**FN1 (Fibronectin), Macaca mulatta [H9YY13]**

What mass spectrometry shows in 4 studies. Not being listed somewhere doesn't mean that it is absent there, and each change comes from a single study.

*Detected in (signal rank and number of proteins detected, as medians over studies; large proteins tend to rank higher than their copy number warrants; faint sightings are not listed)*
- aortic arch | rank 56 of 4800 (1 study)
- carotid artery | rank 140 of 4500 (1 study)
- femoral vein | rank 120 of 3300 (1 study)
- femoral artery | rank 140 of 3500 (1 study)
- cecum | rank 250 of 6500 (1 study)
- ileocecum | rank 270 of 5300 (1 study)
- spleen | rank 340 of 6400 (1 study)
- adrenal gland | rank 550 of 7100 (1 study)
- lung | rank 560 of 6200 (1 study)
- uterus | rank 500 of 4800 (1 study)
- skin of back | rank 540 of 5300 (1 study)
- duodenum | rank 570 of 5900 (1 study)
- stomach | rank 610 of 6600 (1 study)
- liver | rank 560 of 4900 (1 study)
- fallopian tube | rank 640 of 6400 (1 study)
- facial skin | rank 470 of 3400 (1 study)
- ovary | rank 550 of 4400 (1 study)
- thymus | rank 880 of 6800 (1 study)
- kidney | rank 1100 of 5900 (1 study)
- seminal plasma | rank 610 of 1600 (1 study)
- thyroid gland | rank 1100 of 5000 (1 study)
- heart | rank 1300 of 3300 (1 study)
- pancreas | rank 2200 of 5300 (1 study)
- pituitary gland | rank 2700 of 7200 (1 study)
- frontal pole | rank 3800 of 6000 (1 study)
- hypothalamus | rank 3900 of 6100 (1 study)
- supramarginal gyrus | rank 4000 of 6200 (1 study)

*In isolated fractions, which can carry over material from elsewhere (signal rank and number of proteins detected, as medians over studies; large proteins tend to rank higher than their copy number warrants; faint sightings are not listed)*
- amniotic fluid, depleted of abundant proteins | rank 4 of 1300 (1 study)
- blood plasma, depleted of abundant proteins | rank 11 of 300 (1 study)

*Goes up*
- elderly (23-27 years) vs juvenile (3 years) [aortic arch of female rhesus macaques]: 4-fold (n=4)
- elderly (23-27 years) vs young adult (7-8 years) [aortic arch of female rhesus macaques]: 1.9-fold (n=4)